# Mus musculus Lsm14b, Protein LSM14 homolog B

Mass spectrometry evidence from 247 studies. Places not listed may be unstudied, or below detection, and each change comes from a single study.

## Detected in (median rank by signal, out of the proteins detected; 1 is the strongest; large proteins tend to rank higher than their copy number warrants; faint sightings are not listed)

• germinal vesicle oocytes — rank 140 of 3800 (2 studies, 120 to 150)
• late 1-cell embryo — rank 240 of 5200 (2 studies, 220 to 250)
• oocytes — rank 160 of 2000 (8 studies, middle half 130 to 210)
• 1-cell embryo — rank 170 of 2000 (2 studies, 140 to 190)
• MII oocytes — rank 240 of 3800 (4 studies, 120 to 350)
• full-grown oocytes — rank 260 of 3200 (2 studies, 110 to 410)
• metaphase II oocytes — rank 230 of 1600 (1 study)
• mini-oocytes — rank 500 of 6000 (1 study)
• oocytes and preimplantation embryos — rank 540 of 2600 (1 study)
• 2-cell embryo — rank 560 of 2200 (1 study)
• spermatocytes — rank 1300 of 7000 (1 study)
• late 2-cell embryo — rank 1100 of 5200 (2 studies, 980 to 1200)
• embryonic cerebral cortex — rank 1400 of 6200 (2 studies, 1200 to 1500)
• 4-cell embryo — rank 1100 of 3600 (2 studies, 650 to 1500)
• round spermatids — rank 1400 of 6100 (2 studies, 1400 to 1500)
• primary neurons — rank 1800 of 9200 (1 study)
• pluripotent stem cells — rank 1600 of 7000 (1 study)
• neural stem cells — rank 1500 of 6000 (2 studies, 1400 to 1500)
• 8-cell embryo — rank 1300 of 3900 (2 studies, 960 to 1600)
• inhibitory forebrain neurons — rank 1300 of 3800 (1 study)
• embryo — rank 1700 of 5400 (2 studies, 160 to 3100)
• ovary — rank 2000 of 7900 (1 study)
• spermatogonia — rank 1800 of 5900 (2 studies, 1300 to 2300)
• cortical neurons — rank 1800 of 5800 (6 studies, 1100 to 4200)
• neuroblastoma tumor — rank 2300 of 8200 (2 studies, 2200 to 2300)
• pancreatic cancer organoids — rank 1800 of 5100 (1 study)
• CT26 cells — rank 1200 of 2100 (1 study)
• AML12 cells — rank 1900 of 5600 (2 studies, 1300 to 2500)
• retinal progenitor cells — rank 1800 of 4700 (1 study)
• neocortex — rank 1900 of 5100 (1 study)
• lymph node T cells — rank 2200 of 7000 (1 study)
• cortical neurons (Mus musculus with West Nile virus) — rank 1900 of 4800 (1 study)
• muscle stem cells — rank 2300 of 6900 (1 study)
• lung tumor — rank 1800 of 4400 (1 study)
• forebrain excitatory neurons — rank 2000 of 4700 (1 study)
• pancreatic cancer cells — rank 2400 of 7100 (1 study)
• small cell lung cancer cells — rank 2200 of 5700 (1 study)
• B16-F10 cells — rank 2500 of 7400 (1 study)
• cerebellum — rank 2300 of 6000 (7 studies, 1400 to 3100)
• embryo head — rank 2600 of 7400 (1 study)
• somites — rank 2700 of 7500 (1 study)
• pancreatic islets — rank 2700 of 7200 (4 studies, 2400 to 3500)
• Hoxb8 progenitor cells — rank 2200 of 4800 (1 study)
• blastocyst — rank 2100 of 4400 (3 studies, 2100 to 3300)
• primary myoblasts — rank 2500 of 6000 (1 study)
• embryonic stem cells — rank 2300 of 5000 (21 studies, middle half 1800 to 2700)
• testis — rank 2800 of 7200 (5 studies, 2000 to 4100)
• Ba/F3 cells — rank 2500 of 5300 (2 studies, 2100 to 2900)
• anterior presomitic mesoderm — rank 3000 of 7500 (1 study)
• kidney medullary cells — rank 2200 of 4200 (1 study)
• olfactory bulb — rank 2500 of 5200 (2 studies, 1200 to 3900)
• CGR8 cells — rank 2700 of 6000 (1 study)
• mammary tumor cells — rank 1900 of 2700 (1 study)
• cerebral cortex — rank 2900 of 6700 (8 studies, middle half 2600 to 3100)
• mIMCD-3 cells — rank 2500 of 5100 (2 studies, 2400 to 2700)
• Pfa1 cells — rank 2400 of 4100 (1 study)
• head — rank 2800 of 5800 (1 study)
• LM3 cells — rank 2800 of 5800 (1 study)
• dorsal root ganglion — rank 3300 of 7900 (3 studies, 1900 to 5600)
• hippocampus — rank 3300 of 7300 (7 studies, 2500 to 4700)
• embryonic fibroblasts — rank 3200 of 6700 (14 studies, middle half 2800 to 3900)
• lung adenocarcinoma cells — rank 2900 of 5500 (1 study)
• NIH-3T3 cells — rank 3200 of 6800 (2 studies, 2700 to 3800)
• Neuro-2a cells — rank 3400 of 7200 (2 studies, 3200 to 3600)
• pancreatic epithelial cells — rank 2900 of 5400 (1 study)
• posterior presomitic mesoderm — rank 3500 of 7400 (1 study)
• E0771 cells — rank 3200 of 6000 (1 study)
• BV-2 cells — rank 3500 of 7100 (2 studies, 2800 to 4100)
• Th2 cells — rank 3500 of 7200 (1 study)
• intestinal crypts — rank 2600 of 4100 (1 study)
• cortico-hippocampal neurons — rank 2600 of 4000 (1 study)
• pancreas — rank 3600 of 7400 (2 studies, 3500 to 3600)
• Hepa 1-6 cells — rank 3300 of 6100 (2 studies, 2600 to 3900)
• tenocytes — rank 3400 of 6200 (1 study)
• C2C12 cells — rank 3700 of 7200 (1 study)
• activated CD4+ T cells — rank 3000 of 4600 (2 studies, 2900 to 3000)
• spinal cord stem cell cultures — rank 3100 of 4900 (1 study)
• nucleus accumbens — rank 3300 of 5400 (1 study)
• CD8+ T cells — rank 3800 of 7000 (6 studies, 2200 to 4400)
• frontal cortex — rank 3300 of 5400 (2 studies, 2900 to 3800)
• B16 cells — rank 3400 of 5600 (1 study)
• gastruloids — rank 3300 of 5000 (1 study)
• preCFU-E bone marrow progenitors — rank 3100 of 4400 (1 study)
• hematopoietic progenitor cells — rank 3800 of 6600 (1 study)
• B cells — rank 4000 of 7500 (1 study)
• diaphragm — rank 3600 of 6100 (1 study)
• iKras PDAC cells — rank 3400 of 5100 (1 study)
• blood progenitor cells — rank 4300 of 8300 (1 study)
• immortalized bone marrow-derived macrophages — rank 3400 of 5100 (1 study)
• hepatocytes — rank 3600 of 5800 (2 studies, 2000 to 5200)
• T cells — rank 3900 of 6800 (2 studies, 3200 to 4600)
• prefrontal cortex — rank 3800 of 6400 (1 study)
• thymus — rank 4200 of 7900 (2 studies, 3600 to 4900)
• J774A.1 cells — rank 3700 of 5900 (1 study)
• striatum — rank 3500 of 5200 (4 studies, 3000 to 3900)
• MIN6 cells — rank 4400 of 8300 (1 study)
• fibroblasts — rank 3300 of 4800 (1 study)
• cytotoxic T cells — rank 4000 of 6700 (2 studies, 3800 to 4100)
• hypothalamus — rank 3900 of 6300 (3 studies, 2600 to 4900)
• MH22a cells — rank 3900 of 6300 (1 study)
• hippocampal neurons — rank 4200 of 7300 (2 studies, 3900 to 4500)
• thalamus — rank 4600 of 8800 (1 study)
• liver — rank 4100 of 6500 (12 studies, middle half 3200 to 4800)
• stomach — rank 4400 of 7700 (3 studies, 4400 to 5300)
• spinal cord neural stem cells — rank 3700 of 5400 (1 study)
• ML-1 cells — rank 4200 of 7000 (1 study)
• paw skin — rank 4200 of 6900 (2 studies, 4100 to 4400)
• cardiac outflow tract — rank 4000 of 6200 (1 study)
• brain — rank 4000 of 6100 (19 studies, middle half 3400 to 4200)
• glomerulus — rank 4400 of 7400 (2 studies, 3500 to 5300)
• podocytes — rank 4400 of 7400 (1 study)
• cancer-associated fibroblasts — rank 3900 of 5500 (1 study)
• kidney — rank 4700 of 8200 (3 studies, 2900 to 5000)
• retina — rank 4000 of 5800 (3 studies, 2300 to 4500)
• colon epithelial cells — rank 4400 of 6800 (3 studies, 2600 to 4900)
• large intestine — rank 4600 of 7300 (1 study)
• activated B cells — rank 4800 of 7800 (2 studies, 4300 to 5300)
• kidney tubules — rank 4500 of 6600 (1 study)
• forebrain — rank 5100 of 7600 (1 study)
• spleen — rank 5400 of 8300 (2 studies, 4800 to 6000)
• lung — rank 5300 of 7900 (2 studies, 4600 to 6100)
• IMG microglial cells — rank 5500 of 8300 (1 study)
• glomeruli — rank 6000 of 9700 (1 study)

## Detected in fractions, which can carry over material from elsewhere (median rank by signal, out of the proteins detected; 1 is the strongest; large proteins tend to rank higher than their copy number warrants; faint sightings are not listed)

• frontal cortex, synaptosomes — rank 520 of 3000 (1 study)
• brain, nucleus — rank 610 of 3100 (1 study)
• pachytene/diplotene/diakinesis spermatocytes, chromatin — rank 600 of 2000 (1 study)
• cerebral cortex, cytosol — rank 1500 of 8200 (1 study)
• embryonic stem cells, nucleus — rank 1500 of 6700 (1 study)
• hippocampus, cytosol — rank 1900 of 7800 (1 study)
• embryonic stem cells, chromatin — rank 2300 of 7900 (1 study)

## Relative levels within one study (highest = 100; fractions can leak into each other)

• germinal vesicle oocytes 100, 1-cell embryo 67, metaphase II oocytes 52, 2-cell embryo 3, down to 8-cell embryo 1
• late 1-cell embryo 100, MII oocytes 80, late 2-cell embryo 22
• late 1-cell embryo 100, MII oocytes 71, late 2-cell embryo 17, 4-cell embryo 15, down to blastocyst 5
• dorsal root ganglion 100, paw skin 26, dorsal spinal cord 21
• fractions of neural stem cells: cytosol 100, whole 72, nucleus 42
• cerebellum 100, frontal cortex 55, olfactory bulb 50, septum 38, down to hippocampus 32

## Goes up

• LPS + IL-4 stimulation vs naive — primary B cells from mouse lymph nodes, activated in culture — 4-fold (n=3)
• activated vs naive — primary B cells from mouse lymph nodes — 4.4-fold (n=3)
• LPS and IL-4 (24 h) vs naive — CD19+ B cells sorted from lymph nodes of adult C57BL/6 mice — 4.4-fold (n=3)
• anti-CD40 (40 h) vs naive — B cells purified from lymph nodes of adult C57BL/6 mice — 5.6-fold (n=3)
• anti-CD40 + IL-4 (40 h) vs naive — B cells purified from lymph nodes of adult C57BL/6 mice — 7.9-fold (n=3)
• anti-IgM (40 h) vs naive — B cells purified from lymph nodes of adult C57BL/6 mice — 8.2-fold (n=3)
• anti-IgM + anti-CD40 (40 h) vs naive — B cells purified from lymph nodes of adult C57BL/6 mice — 8.8-fold (n=3); this study has 2 more such comparisons
• Acly shRNA knockdown vs control — mouse C3H10T1/2 cells — 1.6-fold (n=3)
• CD3/CD28 stimulation for 48 h vs not stimulated, Foxk1 knockout — CD8+ T cells from wild-type mice — 1.8-fold (n=4)
• 24 h of epiblast-like cell induction vs untreated — mouse embryonic stem cells (E14TG2a) differentiated towards epiblast-like cells — 1.8-fold (n=4)
• 48 h of epiblast-like cell induction vs untreated — mouse embryonic stem cells (E14TG2a) differentiated towards epiblast-like cells — 1.8-fold (n=4)
• 72 h of epiblast-like cell induction vs untreated — mouse embryonic stem cells (E14TG2a) differentiated towards epiblast-like cells — 1.5-fold (n=4)
• 48 h vs 0 h — mouse embryonic stem cell-derived gastruloids — 1.6-fold (n=3)
• LPS (24 h) vs untreated, in Kdm5b knockout cells — immortalized adult-derived mouse microglial (IMG) cells — 1.5-fold (n=3)
• 450 mOsm/l medium vs 350 mOsm/l control, both at 37 °C — quiescent primary lung fibroblasts from mice, grown to confluence in culture — 1.3-fold (n=2)
• p38a deletion (4-hydroxytamoxifen) vs ethanol vehicle — mouse mammary tumour cells with a conditional p38a (Mapk14) allele, SILAC-labelled cultures — 1.5-fold (n=7)
• P0 vs E17 — neocortex lysate of CD-1 mice — 1.7-fold (n=3)
• valinomycin vs vehicle — mouse NIH-3T3 fibroblasts — quantified only in Valinomycin (n=3)
• postnatal day 5 vs day 2 — oocytes isolated from mouse ovaries — 2.2-fold (n=6)

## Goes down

• 2-cell vs 1-cell embryo — mouse oocytes and pre-implantation embryos, zona pellucida removed — 24-fold (n=2)
• Eif4a1 knockout vs wild type — splenic B cells from Cd23-cre mice activated for 24 h on CD40L-expressing feeder cells with IL-4 — 2.6-fold (n=3)
• quizartinib (24 h) vs untreated — mouse Ba/F3 cells expressing FLT3-ITD with the insertion in the juxtamembrane domain — 2-fold (n=4)
• blastocyst vs full-grown oocyte — blastocysts from C57BL/6J female x PWK/PhJ male mice, cultured in vitro from 8-cell embryos vs full-grown oocytes of C57BL/6J female mice — 78-fold (n=2)
• 4 weeks vs 1 week of age — brain of C57BL/6J mice — 2.1-fold (n=9)
• wild-type C. rodentium-attached cells (6 dpi) vs uninfected — EpCAM+ colonic epithelial cells sorted from distal colon of C57BL/6 mice — 1.6-fold (n=3)
• CRM12 C. rodentium-attached cells (6 dpi) vs uninfected — EpCAM+ colonic epithelial cells sorted from distal colon of C57BL/6 mice — 1.5-fold (n=3)
• lysolecithin lesion at 7 dpi vs no injection — corpus callosum of mice — 1.7-fold (n=4)
• NMDA-induced chemical LTD vs untreated — primary cortical neurons cultured from E16.5 C57BL/6 mouse embryos — 1.4-fold (n=4)
• Clpp knockout vs control, both with non-targeting siRNA — immortalized mouse embryonic fibroblasts — 1.6-fold (n=3)
• serum/LIF steady state vs 2iL ground state — mouse E14Tg2a embryonic stem cells — 1.5-fold (n=3)
• Lrrc58 siRNA B vs scramble siRNA — primary hepatocytes isolated from mouse liver, cultured — 1.5-fold (n=5)
• day 4 neutrophils vs day 0 progenitors, control cells — neutrophils differentiated from mouse Hoxb8 cells for 4 days vs mouse Hoxb8 cell-derived progenitors, before differentiation — quantified only in d0 control (n=3)
• late 2-cell embryos vs late 1-cell embryos — late 2-cell embryos of B6D2F1 mice vs late 1-cell embryos of B6D2F1 mice — 4.5-fold (n=2)
• late 2-cell embryo vs late 1-cell embryo — mouse oocytes and preimplantation embryos — 6-fold (n=3)
• IgE and IL-4 vs untreated — cultured primary mouse mast cells — 1.6-fold (n=4)
• IgE, IL-4 and IL-33 vs untreated — cultured primary mouse mast cells — 1.7-fold (n=4)
• 8F mini-oocytes (day 21) vs in vivo fully grown oocytes — oocyte-like cells (mini-oocytes) induced in culture from mouse embryonic stem cells vs fully grown oocytes collected from ovaries of mice — 1.9-fold (n=3)
• 24 h 2D culture of primary hepatocytes vs whole liver — primary hepatocytes isolated from liver of adult male C57BL/6NTac mice and 2D-cultured vs liver of adult male C57BL/6NTac mice — 2-fold (n=8)
• IFN-γ activation vs resting — phagosomes isolated from RAW264.7 mouse macrophages — 2.1-fold (n=3)
• Pkp2 conditional knockout vs control — right ventricle of mice — 1.5-fold (n=5)
• round spermatids vs late diplotene spermatocytes — sorted male germ cells from mouse testis — 1.6-fold (n=3)
• imiquimod with vehicle gel vs vehicle gel only — back skin of adult mice — 1.5-fold (n=6)

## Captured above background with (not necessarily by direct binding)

• HA-IKZF1 wild-type pull-down vs control cells pull-down — anti-HA pull-downs from mouse B3 pre-B cells — quantified only in IKZF1 wild type (n=3)
• UV cross-linked vs non-cross-linked, wild type — RNA-bound peptides from brain cells of 12-week-old wild-type and R6/2 Huntington's disease model mice — quantified only in WT UV (n=5)
• UV cross-linked vs non-cross-linked, R6/2 model — RNA-bound peptides from brain cells of 12-week-old wild-type and R6/2 Huntington's disease model mice — quantified only in HD UV (n=5)
• BirA*-Roquin-1 pull-down vs BirA* alone — streptavidin pull-downs of BirA*-fusion proximity labeling in mouse embryonic fibroblasts (MEFs) — 56-fold (n=4)
• UV-crosslinked vs non-crosslinked oligo-dT pull-down, hypoxia — oligo-dT pull-downs of mRNA-bound proteins from mouse mIMCD-3 cells — quantified only in hypoxia crosslinked (n=3)

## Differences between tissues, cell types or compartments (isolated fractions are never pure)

• cerebellum vs frontal cortex — Mus musculus — 1.8-fold higher (n=8)
• dorsal spinal cord vs dorsal root ganglia — Mus musculus — 4.7-fold lower (n=6)
• kidney vs brain — Mus musculus — 1.6-fold lower (n=2)
• liver vs brain — Mus musculus — 1.5-fold lower (n=2)
• nucleus vs whole cell input — mouse neural stem cells — 1.7-fold lower (n=4)
• nucleus vs cytosol — mouse neural stem cells — 2.4-fold lower (n=4)

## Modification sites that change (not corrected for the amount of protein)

• S233 phosphorylation (Q8CGC4): high KCl (56 mM, 5 min) vs low KCl (5.6 mM, 5 min) — cultured hippocampal neurons from mouse embryos (DIV21) — 2.2-fold lower (n=4)